Drosophila melanogaster Transmembrane protein 208 (Tmem208)

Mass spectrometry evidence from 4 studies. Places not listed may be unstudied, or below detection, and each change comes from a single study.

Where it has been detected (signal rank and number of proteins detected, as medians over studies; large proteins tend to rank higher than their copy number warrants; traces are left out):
- larva  rank 2700 of 5100 (2 studies, 2300 to 3100)
- prepupa  rank 3500 of 6900 (1 study)

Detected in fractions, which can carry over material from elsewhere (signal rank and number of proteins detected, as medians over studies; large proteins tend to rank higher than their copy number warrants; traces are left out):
- S2 cells, lipid droplets  rank 1000 of 4100 (1 study)

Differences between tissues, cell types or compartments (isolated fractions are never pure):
- jump muscle vs flight muscle — Drosophila melanogaster — 2.4-fold higher (n=2)